# Bos taurus ENO2, ENO2 protein

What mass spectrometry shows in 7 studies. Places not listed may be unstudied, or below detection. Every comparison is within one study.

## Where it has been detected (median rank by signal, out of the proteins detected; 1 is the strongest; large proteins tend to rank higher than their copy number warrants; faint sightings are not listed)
  vitreous humor  no. 46 of 1200 (1 study)
  foodcrust  no. 48 of 230 (1 study)
  anterior pituitary  no. 270 of 3800 (1 study)
  skeletal muscle  no. 280 of 940 (1 study)
  granulosa cells  no. 1900 of 4100 (1 study)
  myoblasts  no. 3100 of 4800 (1 study)

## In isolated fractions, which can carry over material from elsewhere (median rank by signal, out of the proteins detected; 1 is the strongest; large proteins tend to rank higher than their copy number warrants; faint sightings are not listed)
  vitreous humor, extracellular vesicles  no. 48 of 970 (1 study)
  rod outer segments, membranes  no. 210 of 2900 (1 study)

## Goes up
  conventional differentiation medium vs undifferentiated myoblasts in myoblast medium, in primary bovine myoblast lines derived from skeletal muscle and expanded in culture: 1.4-fold (n=2)